== RARS1 – Arginine--tRNA ligase, cytoplasmic in Homo sapiens (entries 1 to 293 of 1172) ==

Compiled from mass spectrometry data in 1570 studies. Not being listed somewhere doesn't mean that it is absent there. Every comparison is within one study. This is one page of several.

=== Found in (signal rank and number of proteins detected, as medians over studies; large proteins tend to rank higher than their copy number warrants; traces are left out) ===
mammary epithelial and breast cancer cell lines | #66 of 4300 (1 study)
giant cell tumor of bone cells | #110 of 7000 (1 study)
GSC456 glioblastoma stem cells | #120 of 7000 (1 study)
HFFF-TERT fibroblasts (Homo sapiens with human cytomegalovirus) | #120 of 5800 (1 study)
SW1990 cells | #140 of 7000 (1 study)
osteosarcoma cells | #140 of 7100 (1 study)
1BR3-hTERT cells | #150 of 7400 (1 study)
MDA-MB-468 cells | #130 of 5600 (5 studies, 83 to 320)
MDA-MB-231-LM2 cells | #130 of 5600 (1 study)
GAMG cells | #150 of 7000 (2 studies, 130 to 170)
THP-1 macrophages (Homo sapiens with Vaccinia virus) | #160 of 7200 (1 study)
SNU-423 cells | #150 of 6600 (1 study)
urothelial cells (Homo sapiens with BK polyomavirus) | #160 of 7500 (1 study)
OCI-Ly1 cells | #170 of 7900 (1 study)
urothelial cells | #160 of 7500 (1 study)
low-grade serous ovarian cancer cells | #110 of 3400 (1 study)
cultured cancer cells | #180 of 8300 (1 study)
A549 cells (Homo sapiens with Simian adenovirus Y25 with Severe acute respiratory syndrome coronavirus 2) | #160 of 6400 (1 study)
KM12L4a cells | #150 of 5600 (1 study)
293T cells (Homo sapiens with Severe acute respiratory syndrome coronavirus 2) | #180 of 7600 (1 study)
fibroblasts (Homo sapiens with human cytomegalovirus) | #180 of 6600 (1 study)
MEL202 R625G-DEG cells | #190 of 7900 (1 study)
1321N1 cells | #230 of 11000 (1 study)
Panc 10.05 cells | #160 of 5500 (1 study)
A549-hACE2 cells | #180 of 6700 (1 study)
A549-hACE2 cells (Homo sapiens with Severe acute respiratory syndrome coronavirus 2) | #180 of 6700 (1 study)
renal proximal tubular epithelial cells (Homo sapiens with BK polyomavirus) | #200 of 7500 (1 study)
T2 cells | #160 of 4700 (1 study)
renal proximal tubular epithelial cells | #200 of 7500 (1 study)
kidney tubular epithelial cells | #220 of 9200 (1 study)
TIG-3 cells | #200 of 6700 (1 study)
placenta barrier model | #200 of 7000 (1 study)
LS180 cells | #250 of 11000 (1 study)
NCI-H1568 cells | #210 of 7200 (1 study)
NCH82 cells | #130 of 2600 (1 study)
SNU-C5 cells (Homo sapiens with Escherichia coli) | #240 of 9100 (1 study)
UM-UC-3 cells | #160 of 4100 (2 studies, 140 to 190)
MRC-5 cells (Homo sapiens with Simian adenovirus Y25 with Severe acute respiratory syndrome coronavirus 2) | #190 of 5900 (1 study)
OKF6/TERT1 cells | #160 of 4100 (1 study)
LS1034 cells | #230 of 7900 (1 study)
PSN1 cells | #240 of 8900 (1 study)
OECM-1 cells | #210 of 6700 (1 study)
UPMD2 cells | #150 of 3200 (1 study)
organotypic epidermis | #220 of 6700 (1 study)
SNU-C5 cells | #240 of 8000 (1 study)
HFFF-TERT fibroblasts | #220 of 6900 (2 studies, 170 to 280)
urothelial tumor cells | #160 of 3700 (1 study)
HCCLM3 cells | #210 of 5800 (1 study)
TT cells | #250 of 8100 (1 study)
RC-K8 cells | #240 of 7800 (1 study)
WM239A cells | #240 of 7200 (1 study)
cultured breast cell line | #230 of 6900 (1 study)
lymphoblastoid cells | #170 of 3600 (2 studies, 160 to 180)
HFFF-TERT fibroblasts (Homo sapiens with Human betaherpesvirus 5) | #240 of 7000 (2 studies, 160 to 310)
osteoblasts | #240 of 7100 (1 study)
HFFF-TERT fibroblasts (Homo sapiens with Vaccinia virus) | #240 of 6900 (2 studies, 180 to 300)
SW480 and SW620 cells | #170 of 3700 (1 study)
A549 cells (Homo sapiens with Human adenovirus C serotype 5) | #220 of 5600 (1 study)
A-498 cells | #220 of 5300 (2 studies, 170 to 270)
RERF-LC-KJ cells | #170 of 3300 (1 study)
Tig120 fibroblasts | #180 of 3500 (1 study)
cancer cell lines | #260 of 6900 (2 studies, 160 to 350)
LM3 cells | #220 of 5300 (1 study)
KYSE-270 cells | #280 of 8300 (1 study)
LM2 cells | #260 of 7400 (1 study)
GP2d cells | #240 of 6200 (1 study)
AsPC-1 cells | #200 of 4000 (3 studies, 130 to 270)
urothelial tumoroids | #190 of 3800 (1 study)
embryoid bodies | #270 of 7200 (1 study)
pericytes | #260 of 6500 (1 study)
cervical squamous cell carcinoma cells | #260 of 6300 (1 study)
A673 cells | #250 of 5900 (2 studies, 120 to 370)
SW1710 cells | #160 of 2500 (1 study)
SK-MEL-2 cells | #260 of 6600 (1 study)
293T cells | #240 of 5400 (2 studies, 180 to 300)
NCI-H838 cells | #180 of 3100 (1 study)
stem cell-derived cerebral organoids | #240 of 5600 (1 study)
A375 cells | #250 of 5600 (16 studies, middle half 190 to 360)
UPMM2 cells | #180 of 3000 (1 study)
UPMM3 cells | #190 of 3200 (1 study)
ovarian clear cell carcinoma cells | #270 of 6100 (1 study)
iPSC-derived endothelial cells | #280 of 6700 (1 study)
MCF7 and T47D cells | #300 of 7400 (1 study)
Hep3B2.1-7 cells | #280 of 6600 (1 study)
Ewing sarcoma xenograft tumors (Homo sapiens with Mus musculus) | #260 of 5600 (1 study)
lymphoma cell lines | #340 of 9100 (1 study)
trophoblast stem cells | #260 of 5200 (2 studies, 160 to 350)
ABC-1 cells | #210 of 3300 (1 study)
HUVEC | #280 of 6000 (7 studies, 190 to 880)
Caco-2 cells (Homo sapiens with Severe acute respiratory syndrome coronavirus 2) | #260 of 5100 (4 studies, 120 to 340)
triple-negative breast cancer cells | #170 of 2300 (1 study)
SaOS-2 cells | #270 of 5400 (2 studies, 180 to 360)
HLE-B3 cells | #250 of 4600 (1 study)
U2OS cells | #250 of 4800 (20 studies, middle half 180 to 470)
TEX cells | #300 of 6800 (1 study)
SUM159PT cells | #270 of 5600 (6 studies, 170 to 880)
Hs 578T cells | #280 of 5600 (2 studies, 250 to 300)
bladder cancer cell lines | #260 of 4900 (1 study)
CHME3 cells | #230 of 3800 (1 study)
enteroids | #290 of 6300 (1 study)
SU.86.86 cells | #330 of 7900 (1 study)
SKM-1 cells | #290 of 6000 (1 study)
JeKo-1 cells | #280 of 5500 (1 study)
UT-7 cells | #290 of 5900 (1 study)
mesangial cells | #310 of 6800 (1 study)
Calu-3 cells (Homo sapiens with Severe acute respiratory syndrome coronavirus 2) | #320 of 7400 (4 studies, 190 to 420)
Huh7 cells (Homo sapiens with Severe acute respiratory syndrome coronavirus 2) | #290 of 5900 (2 studies, 170 to 410)
lentoid bodies | #350 of 8700 (1 study)
liver sinusoidal endothelial cells | #310 of 6800 (1 study)
N/TERT keratinocytes | #260 of 4700 (1 study)
HFFF2 cells (Homo sapiens with Human betaherpesvirus 5) | #310 of 6800 (1 study)
PLB-985 cells | #290 of 5900 (1 study)
Caco-2 cells | #260 of 4500 (7 studies, 120 to 590)
patient-derived tumoroids | #310 of 6600 (1 study)
A549 cells (Homo sapiens with Influenza B virus) | #280 of 5300 (1 study)
HBEC3-KT cells | #260 of 4600 (1 study)
HFFF2 cells | #320 of 6700 (1 study)
C-28/I2 cells | #240 of 3800 (1 study)
tumor pericytes | #290 of 5600 (1 study)
SIG-M5 cells | #300 of 5800 (1 study)
SUIT-2.028 cells | #160 of 1700 (1 study)
H4 neuroglioma cells | #230 of 3500 (1 study)
BT-474 cells | #300 of 5800 (4 studies, 130 to 580)
BT-549 cells | #310 of 5900 (4 studies, 100 to 480)
meibomian gland carcinoma cells | #250 of 3800 (1 study)
gastric cancer cell lines | #350 of 7500 (1 study)
dermal microvascular endothelial cells | #330 of 6700 (2 studies, 220 to 440)
hESC-derived organoids | #350 of 7200 (1 study)
naive pluripotent stem cells | #270 of 4300 (1 study)
Calu-3 cells | #360 of 7400 (2 studies, 300 to 420)
valve interstitial cells | #360 of 7600 (1 study)
MRC-5 cells | #240 of 3500 (3 studies, 190 to 450)
NCI-H660 cells | #400 of 9500 (1 study)
A549 cells | #330 of 6200 (33 studies, middle half 260 to 420)
SEM cells | #380 of 8100 (1 study)
BJ-5ta cells | #340 of 6400 (1 study)
intestinal epithelial cell monolayers | #310 of 5500 (1 study)
PNT1A cells | #310 of 5300 (1 study)
SK-MEL-28 cells | #350 of 7000 (2 studies, 200 to 510)
iPSC-derived astrocytes (Homo sapiens with JC polyomavirus) | #370 of 7600 (1 study)
OVCAR-8 cells | #330 of 6000 (3 studies, 250 to 540)
fibroblasts (Homo sapiens with Murine respirovirus) | #370 of 7300 (1 study)
BT12 cells | #210 of 2400 (1 study)
ME-1 cells | #330 of 5800 (1 study)
92-1 cells | #230 of 2900 (1 study)
low-grade serous ovarian carcinoma cell lines | #320 of 5500 (1 study)
A1847 cells | #290 of 4400 (1 study)
Patu-T cells | #230 of 2800 (1 study)
iPSC-derived retinal pigment epithelium | #380 of 7600 (1 study)
MKN cells | #210 of 2200 (1 study)
BJ fibroblasts | #220 of 2500 (1 study)
KM12SM cells | #360 of 6700 (1 study)
KG-1 cells | #340 of 6000 (1 study)
SCC13 cells | #290 of 4400 (1 study)
U1 cells (Homo sapiens with Human immunodeficiency virus 1) | #350 of 6400 (1 study)
fibroblasts (Homo sapiens with Human betaherpesvirus 5) | #370 of 6900 (1 study)
retinal pigment epithelium | #370 of 7100 (1 study)
A549 cells (Homo sapiens with Influenza A virus) | #370 of 7100 (4 studies, 240 to 760)
HCC827 cells | #300 of 4500 (2 studies, 160 to 440)
RKO cells | #320 of 5200 (9 studies, middle half 270 to 370)
Huh7 cells (Homo sapiens with SARS coronavirus) | #360 of 6500 (1 study)
nasal mucosa | #280 of 4000 (1 study)
iPS cells | #260 of 3400 (5 studies, 240 to 490)
LX-2 cells | #390 of 7300 (2 studies, 330 to 450)
T47D cells | #300 of 4300 (8 studies, middle half 170 to 450)
H1688 cells | #210 of 2200 (1 study)
prostate cancer organoids | #380 of 7100 (1 study)
KMS-34 cells | #310 of 4700 (1 study)
brain microvascular endothelial cells | #340 of 5300 (3 studies, 310 to 710)
SKOV3-IP1 cells | #360 of 6300 (1 study)
differentiated neural progenitor cells | #350 of 5900 (1 study)
myospheres | #230 of 2500 (1 study)
trophectoderm-like cells | #430 of 8600 (1 study)
hTERT RPE-1 cells | #390 of 7100 (3 studies, 200 to 490)
NCI-H2030 cells | #350 of 5600 (2 studies, 270 to 430)
A431/CCKBR cells | #280 of 3500 (1 study)
UMRC-2 cells | #230 of 2400 (1 study)
U-87 MG cells | #340 of 5200 (4 studies, 300 to 410)
SH-SY5Y cells | #390 of 7100 (16 studies, middle half 250 to 510)
JSQ-3 cells | #270 of 3300 (1 study)
KM12C cells | #390 of 6800 (1 study)
THP-1 cells (Homo sapiens with Semliki Forest virus) | #330 of 4900 (1 study)
mesenchymal stem cells | #330 of 4800 (4 studies, 110 to 610)
KG-1a cells | #360 of 6000 (1 study)
cholangiocytes | #410 of 7500 (1 study)
SQ20B cells | #270 of 3200 (1 study)
A549 cells (Homo sapiens with Severe acute respiratory syndrome coronavirus 2) | #300 of 4100 (4 studies, 140 to 520)
MIA PaCa-2 cells | #340 of 5100 (13 studies, middle half 240 to 500)
OCI-AML5 cells | #360 of 5900 (1 study)
iPSC-derived neuronal cells | #420 of 7600 (1 study)
bone marrow mesenchymal stem cells | #300 of 4000 (3 studies, 150 to 760)
HEK293T cells | #330 of 4700 (50 studies, middle half 240 to 410)
EOL-1 cells | #370 of 5900 (1 study)
NCI-H1650 cells | #280 of 3300 (1 study)
MKL-1 cells (Homo sapiens with Merkel cell polyomavirus) | #300 of 3900 (1 study)
iPSC-derived myoblasts | #370 of 5700 (1 study)
HCT116 cells | #350 of 5100 (34 studies, middle half 260 to 460)
VM-Cub-1 cells | #240 of 2400 (1 study)
MM6 cells | #380 of 5900 (1 study)
PC-3 cells | #370 of 5800 (10 studies, middle half 270 to 630)
hepatic stellate cells | #400 of 6400 (1 study)
SK-N-SH cells (Homo sapiens with Severe acute respiratory syndrome coronavirus 2) | #340 of 4600 (1 study)
SK-MEL-147 cells | #440 of 8000 (1 study)
iPSC-derived neural cells | #450 of 8300 (1 study)
SK-MEL-239 cells | #340 of 4700 (1 study)
bone marrow stromal stem cells | #300 of 3700 (1 study)
testis | #380 of 5700 (1 study)
KM12 cells | #370 of 5500 (2 studies, 260 to 480)
H4 cells | #360 of 5100 (1 study)
exocrine pancreas | #380 of 5800 (2 studies, 340 to 420)
induced pluripotent stem cells | #420 of 7000 (20 studies, middle half 330 to 490)
HPNE cells | #350 of 4900 (1 study)
SK-N-BE(2) cells (Homo sapiens with Human alphaherpesvirus 3) | #380 of 5600 (1 study)
T24 cells | #340 of 4400 (4 studies, 150 to 480)
WaGa cells (Homo sapiens with Merkel cell polyomavirus) | #330 of 4200 (1 study)
SF188 cells | #270 of 2800 (1 study)
Huh1 cells | #390 of 5900 (2 studies, 300 to 480)
PL-21 cells | #390 of 5700 (1 study)
HCC1937 cells | #320 of 4100 (1 study)
skin organoid epidermis | #430 of 7100 (1 study)
T-REx-293 cells | #430 of 7100 (2 studies, 320 to 540)
Caki-2 cells | #240 of 2100 (2 studies, 230 to 240)
Huh7 cells (Homo sapiens with MERS coronavirus) | #430 of 6900 (1 study)
SW480 cells | #420 of 6500 (9 studies, middle half 290 to 460)
HL-60 cells | #350 of 4600 (6 studies, 210 to 820)
endothelial colony forming cells | #470 of 8300 (1 study)
DLD-1 cells | #320 of 3800 (9 studies, middle half 240 to 400)
A375R cells | #390 of 5600 (1 study)
Huh7 cells | #430 of 6900 (13 studies, middle half 290 to 640)
LNCaP-abl cells | #230 of 1900 (1 study)
H1792 cells | #280 of 2900 (1 study)
2102Ep cells | #300 of 3200 (1 study)
glioma stem cells | #440 of 7000 (3 studies, 320 to 740)
HUVEC-CS cells | #410 of 5900 (1 study)
MOLT-4 cells | #400 of 5600 (2 studies, 320 to 470)
ACHN cells | #310 of 3400 (1 study)
HT-29 cells | #450 of 7100 (6 studies, 370 to 1300)
HT-1080 cells | #380 of 5000 (5 studies, 140 to 440)
Panc-1 cells | #400 of 5600 (8 studies, middle half 300 to 460)
U251 cells | #400 of 5400 (3 studies, 390 to 430)
right atrial appendage | #340 of 3900 (1 study)
iPSC-derived neurons | #440 of 6800 (6 studies, 230 to 860)
BT-20 cells | #420 of 6000 (2 studies, 380 to 460)
C1R cells | #260 of 2200 (1 study)
CD34+ hematopoietic stem/progenitor cells | #460 of 7000 (1 study)
SK-N-BE(2) cells | #440 of 6600 (2 studies, 360 to 530)
HFF-1 cells (Homo sapiens with Human betaherpesvirus 5) | #390 of 5100 (1 study)
SD-1 cells | #420 of 5700 (1 study)
COR-L24 cells | #510 of 8500 (1 study)
ERα-CALUX cells | #380 of 4700 (1 study)
WPMY-1 cells | #310 of 3100 (1 study)
NUGC cells | #270 of 2200 (1 study)
RT-112 cells | #280 of 2600 (2 studies, 130 to 440)
HepAD38 cells | #370 of 4400 (1 study)
PL45 cells | #280 of 2500 (1 study)
pericytes (Homo sapiens with Human immunodeficiency virus 1 with Severe acute respiratory syndrome coronavirus 2) | #460 of 6500 (1 study)
cancer-associated fibroblasts | #460 of 6700 (2 studies, 260 to 670)
H1299 cells | #480 of 7300 (3 studies, 340 to 690)
ovarian carcinoma | #380 of 4400 (1 study)
iPSC-derived cardioids | #380 of 4600 (1 study)
143B cells | #380 of 4500 (1 study)
HPAF-II cells | #300 of 2700 (3 studies, 260 to 300)
DAOY cells | #440 of 5900 (2 studies, 310 to 570)
bronchial epithelial cells (Homo sapiens with Severe acute respiratory syndrome-related coronavirus) | #420 of 5400 (1 study)
NB1 cells | #520 of 8300 (2 studies, 360 to 690)
A431 cells | #450 of 6200 (4 studies, 330 to 620)
LPS141 cells | #470 of 6600 (1 study)
THP-1 macrophages | #400 of 4800 (9 studies, middle half 320 to 540)
HEK293 Flp-In cells | #530 of 8400 (1 study)
CuFi-5 cells | #350 of 3700 (1 study)
OE19 cells | #330 of 3200 (1 study)
synovial fibroblasts | #450 of 6000 (1 study)
fibroblasts | #440 of 5700 (6 studies, 180 to 720)
WM-266-4 cells | #290 of 2500 (1 study)
skeletal muscle myotubes | #340 of 3400 (2 studies, 160 to 520)
Kasumi-1 cells | #390 of 4500 (3 studies, 310 to 740)
HEL92.1.7 cells | #450 of 5800 (1 study)
bronchial epithelial cells (Homo sapiens with Severe acute respiratory syndrome coronavirus 2) | #430 of 5400 (1 study)
embryonic stem cells | #500 of 7100 (6 studies, 340 to 760)
iPSC-derived cardiac cells | #490 of 6800 (1 study)
luminal progenitor cells | #450 of 5800 (1 study)
D283 Med cells | #580 of 9600 (1 study)
ML-2 cells | #450 of 5800 (1 study)
A549-ACE2 cells (Homo sapiens with Severe acute respiratory syndrome coronavirus 2) | #450 of 5700 (3 studies, 300 to 750)
CHLA-266 cells | #310 of 2700 (1 study)
DU145 cells | #470 of 6200 (2 studies, 420 to 520)
Mono-Mac-6 cells | #460 of 6000 (1 study)
BPH1 cells | #240 of 1600 (1 study)
MDA-MB-231 cells | #390 of 4100 (40 studies, middle half 270 to 560)
Flp-In T-REx 293 cells | #550 of 8300 (1 study)
ECRF24 cells | #350 of 3300 (1 study)
dental pulp stem cells | #400 of 4400 (1 study)
HEK293 cells | #440 of 5400 (53 studies, middle half 280 to 590)